Title: TG 17:1_38:5

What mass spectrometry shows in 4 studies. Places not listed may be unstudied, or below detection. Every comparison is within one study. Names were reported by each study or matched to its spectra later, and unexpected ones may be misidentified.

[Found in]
blood plasma (Homo sapiens): 1 study
feces (Homo sapiens): 1 study
blood plasma (Mus musculus): 1 study
liver (Rattus norvegicus): 1 study

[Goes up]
plasma of mice bearing A375 human melanoma xenografts; long-chain triglyceride ketogenic diet vs control diet: 3.2-fold (n=11)
plasma of mice bearing A375 human melanoma xenografts; LCT-MCT ketogenic diet vs control diet: 2.9-fold (n=10)
plasma of mice bearing WM3000 human melanoma xenografts; long-chain triglyceride ketogenic diet vs control diet: 2.4-fold (n=12)
plasma of mice bearing WM3000 human melanoma xenografts; LCT-MCT ketogenic diet vs control diet: 2.8-fold (n=12); this study has 4 more such comparisons